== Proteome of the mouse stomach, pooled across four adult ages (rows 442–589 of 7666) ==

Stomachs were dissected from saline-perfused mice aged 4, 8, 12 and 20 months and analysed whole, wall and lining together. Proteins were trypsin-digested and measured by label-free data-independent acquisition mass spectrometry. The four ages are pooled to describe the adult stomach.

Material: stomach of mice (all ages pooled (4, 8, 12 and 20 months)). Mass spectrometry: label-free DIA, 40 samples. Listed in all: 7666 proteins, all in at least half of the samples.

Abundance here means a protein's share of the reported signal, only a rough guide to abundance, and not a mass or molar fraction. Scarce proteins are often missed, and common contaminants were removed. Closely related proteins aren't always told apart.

Nuclear transport factor 2 (Nutf2): 0.035%; Electron transfer flavoprotein-ubiquinone oxidoreductase, mitochondrial (Etfdh): 0.035%; 14-3-3 protein epsilon (Ywhae): 0.034%; Synaptic vesicle membrane protein VAT-1 homolog (Vat1): 0.034%; Methylglutaconyl-CoA hydratase, mitochondrial (Auh): 0.034%; NADH dehydrogenase [ubiquinone] 1 subunit C2 (Ndufc2): 0.034%; Succinate--CoA ligase [GDP-forming] subunit beta, mitochondrial (Suclg2): 0.034%; Coronin-1C (Coro1c): 0.034%; Tensin-1 (Tns1): 0.034%; T-complex protein 1 subunit theta (Cct8): 0.034%.
2,4-dienoyl-CoA reductase [(3E)-enoyl-CoA-producing], mitochondrial (Decr1): 0.033%; Glutathione S-transferase 3, mitochondrial (Mgst3): 0.033%; NADH dehydrogenase [ubiquinone] iron-sulfur protein 7, mitochondrial (Ndufs7): 0.033%; Mast cell protease 2 (Mcpt2): 0.033%; Serpin H1 (Serpinh1): 0.033%; Inorganic pyrophosphatase (Ppa1): 0.033%; GTP:AMP phosphotransferase AK3, mitochondrial (Ak3): 0.033%; Isocitrate dehydrogenase (Idh3b): 0.033%; Cystatin-B (Cstb): 0.033%; Immunoglobulin heavy constant gamma 2B (Ighg2b): 0.033%.
Metallothionein-1 (Mt1): 0.032%; Adenosylhomocysteinase (Ahcy): 0.032%; Metallothionein-2 (Mt2): 0.032%; Proteasome subunit alpha type-1 (Psma1): 0.032%; Isobutyryl-CoA dehydrogenase, mitochondrial (Acad8): 0.032%; EH domain-containing protein 2 (Ehd2): 0.032%; Transthyretin (Ttr): 0.032%; Large ribosomal subunit protein uL22 (Rpl17): 0.032%; Collagen, type VI, alpha 3 (Col6a3): 0.032%; Ras-related protein Rab-21 (Rab21): 0.032%.
Glycerol-3-phosphate dehydrogenase 1-like protein (Gpd1l): 0.032%; Caveolae-associated protein 1 (Cavin1): 0.032%; Ras suppressor protein 1 (Rsu1): 0.032%; Ubiquitin-conjugating enzyme E2 variant 2 (Ube2v2): 0.032%; Synemin (Synm): 0.032%; Caveolin-1 (Cav1): 0.032%; NADH dehydrogenase [ubiquinone] 1 beta subcomplex subunit 2, mitochondrial (Ndufb2): 0.031%; Scaffold protein ILK (Ilk): 0.031%; Copper transport protein ATOX1 (Atox1): 0.031%; Large ribosomal subunit protein eL34 (Rpl34): 0.031%.
Aldo-keto reductase family 1 member C13 (Akr1c13): 0.031%; Myosin light chain kinase 2, skeletal/cardiac muscle (Mylk2): 0.031%, found in 39 of 40; Large ribosomal subunit protein uL29 (Rpl35): 0.031%; Short-chain specific acyl-CoA dehydrogenase, mitochondrial (Acads): 0.031%; Small ribosomal subunit protein eS10 (Rps10): 0.031%; NADH dehydrogenase [ubiquinone] 1 beta subcomplex subunit 4 (Ndufb4): 0.031%; NADH dehydrogenase [ubiquinone] 1 beta subcomplex subunit 9 (Ndufb9): 0.031%; High mobility group protein B2 (Hmgb2): 0.031%; F-actin-capping protein subunit beta (Capzb): 0.031%; Lipoamide acyltransferase component of branched-chain alpha-keto acid dehydrogenase complex, mitochondrial (Dbt): 0.031%.
14-3-3 protein gamma (Ywhag): 0.031%; Serine/arginine-rich splicing factor 6 (Srsf6): 0.031%; Electrogenic aspartate/glutamate antiporter SLC25A12, mitochondrial (Slc25a12): 0.031%; Signal peptidase complex subunit 2 (Spcs2): 0.031%; ATP synthase F(0) complex subunit j, mitochondrial (Atp5mj): 0.03%; Reticulon-4 (Rtn4): 0.03%; Fermitin family homolog 2 (Fermt2): 0.03%; Small ribosomal subunit protein uS12 (Rps23): 0.03%; Staphylococcal nuclease domain-containing protein 1 (Snd1): 0.03%; Annexin A7 (Anxa7): 0.03%.
Apoptotic chromatin condensation inducer in the nucleus (Acin1): 0.03%; ATP-dependent RNA helicase DDX3X (Ddx3x): 0.03%; Carbonic anhydrase 3 (Ca3): 0.03%; Poly(rC)-binding protein 2 (Pcbp2): 0.03%; Alcohol dehydrogenase 1 (Adh1): 0.03%; Protein disulfide-isomerase A4 (Pdia4): 0.03%; Heterogeneous nuclear ribonucleoprotein F (Hnrnpf): 0.03%; Heterogeneous nuclear ribonucleoproteins C1/C2 (Hnrnpc): 0.03%; Glycogen phosphorylase, brain form (Pygb): 0.03%; Serine/threonine-protein phosphatase PP1-beta catalytic subunit (Ppp1cb): 0.03%.
Cytoplasmic dynein 1 heavy chain 1 (Dync1h1): 0.029%; Propionyl-CoA carboxylase alpha chain, mitochondrial (Pcca): 0.029%; Heat shock 70 kDa protein 1A (Hspa1a): 0.029%; Chloride intracellular channel protein 1 (Clic1): 0.029%; Glyoxylate reductase/hydroxypyruvate reductase (Grhpr): 0.029%; Sodium/potassium-transporting ATPase subunit beta-1 (Atp1b1): 0.029%; Very long-chain specific acyl-CoA dehydrogenase, mitochondrial (Acadvl): 0.029%; Sarcoplasmic/endoplasmic reticulum calcium ATPase 2 (Atp2a2): 0.029%; Glutaredoxin-1 (Glrx): 0.029%; Lamina-associated polypeptide 2, isoforms alpha/zeta (Tmpo): 0.029%.
Serpin B6 (Serpinb6): 0.029%; Periplakin (Ppl): 0.029%; Ryanodine receptor 1 (Ryr1): 0.029%; Rab GDP dissociation inhibitor alpha (Gdi1): 0.029%; 6-phosphogluconolactonase (Pgls): 0.029%; Guanine nucleotide-binding protein G(i) subunit alpha-2 (Gnai2): 0.029%; Translocon-associated protein subunit delta (Ssr4): 0.029%; ATP synthase F(0) complex subunit k, mitochondrial (Atp5mk): 0.029%; Mesencephalic astrocyte-derived neurotrophic factor (Manf): 0.028%; Mitogen-activated protein kinase 1 (Mapk1): 0.028%.
CD81 antigen (Cd81): 0.028%; Eukaryotic translation initiation factor 2B, subunit 3 (Eif2b3): 0.028%; Large ribosomal subunit protein eL39 (Rpl39): 0.028%; 3'(2'),5'-bisphosphate nucleotidase 1 (Bpnt1): 0.028%; F-actin-capping protein subunit alpha-2 (Capza2): 0.028%; Sarcolemmal membrane-associated protein (Slmap): 0.028%; Mitochondrial pyruvate carrier 2 (Mpc2): 0.028%; Alpha-2-HS-glycoprotein (Ahsg): 0.028%; Immunoglobulin kappa constant (Igkc): 0.028%; Ras-related protein R-Ras (Rras): 0.028%.
Nuclear pore complex protein Nup85 (Nup85): 0.028%; Large ribosomal subunit protein uL6 (Rpl9): 0.027%; Ribosome-binding protein 1 (Rrbp1): 0.027%; Adenosine deaminase (Ada): 0.027%; Isocitrate dehydrogenase [NADP] cytoplasmic (Idh1): 0.027%; Synaptopodin-2 (Synpo2): 0.027%; Protein kinase C and casein kinase substrate in neurons protein 2 (Pacsin2): 0.027%; Heat shock 70 kDa protein 4 (Hspa4): 0.027%; Polyadenylate-binding protein 1 (Pabpc1): 0.027%; NADH dehydrogenase [ubiquinone] 1 alpha subcomplex subunit 9, mitochondrial (Ndufa9): 0.027%.
Importin-7 (Ipo7): 0.027%; Adenylyltransferase and sulfurtransferase MOCS3 (Mocs3): 0.027%; NADH dehydrogenase [ubiquinone] 1 alpha subcomplex subunit 2 (Ndufa2): 0.026%; Hypoxia up-regulated protein 1 (Hyou1): 0.026%; Heterogeneous nuclear ribonucleoprotein H (Hnrnph1): 0.026%; Acidic leucine-rich nuclear phosphoprotein 32 family member B (Anp32b): 0.026%; Cathepsin B (Ctsb): 0.026%; Sortilin-related receptor (Sorl1): 0.026%; NADH dehydrogenase [ubiquinone] 1 alpha subcomplex subunit 5 (Ndufa5): 0.026%; Oligosaccharyltransferase complex subunit OSTC (Ostc): 0.026%.
Adenylate kinase 2, mitochondrial (Ak2): 0.026%; Small ribosomal subunit protein uS19 (Rps15): 0.026%; Protein ERGIC-53 (Lman1): 0.026%; 26S proteasome non-ATPase regulatory subunit 11 (Psmd11): 0.026%; Splicing factor, proline- and glutamine-rich (Sfpq): 0.026%; Sepiapterin reductase (Spr): 0.026%; NADH dehydrogenase [ubiquinone] iron-sulfur protein 5 (Ndufs5): 0.026%; Delta-1-pyrroline-5-carboxylate dehydrogenase, mitochondrial (Aldh4a1): 0.026%; Catenin alpha-1 (Ctnna1): 0.026%; Fatty acid synthase (Fasn): 0.026%.
Ras-related protein Ral-B (Ralb): 0.026%; Acidic leucine-rich nuclear phosphoprotein 32 family member A (Anp32a): 0.026%; Protein FAM162A (Fam162a): 0.026%; Moesin (Msn): 0.026%; Fibrillin-1 (Fbn1): 0.026%; Ras-related protein Rab-10 (Rab10): 0.025%; Creatine kinase M-type (Ckm): 0.025%; Endoplasmic reticulum-Golgi intermediate compartment protein 3 (Ergic3): 0.025%; Translationally-controlled tumor protein (Tpt1): 0.025%; Calpain-2 catalytic subunit (Capn2): 0.025%.
Sterol carrier protein 2 (Scp2): 0.025%; NADH dehydrogenase [ubiquinone] 1 beta subcomplex subunit 3 (Ndufb3): 0.025%; Actin-related protein 2/3 complex subunit 5 (Arpc5): 0.025%; T-complex protein 1 subunit gamma (Cct3): 0.025%; NADH dehydrogenase [ubiquinone] 1 beta subcomplex subunit 7 (Ndufb7): 0.025%; Src substrate cortactin (Cttn): 0.025%; Cytochrome c oxidase subunit 7A1, mitochondrial (Cox7a1): 0.025%; 2-oxoisovalerate dehydrogenase subunit beta, mitochondrial (Bckdhb): 0.025%.